**ro-4 Actin-like protein in Neurospora crassa [P38673]**

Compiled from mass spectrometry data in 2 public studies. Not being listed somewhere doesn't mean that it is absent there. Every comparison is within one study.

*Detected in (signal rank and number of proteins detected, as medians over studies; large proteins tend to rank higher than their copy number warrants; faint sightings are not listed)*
- conidia  #970 of 3600 (1 study)
- cultured cells  #1300 of 3600 (1 study)
- mycelium  #1400 of 3600 (1 study)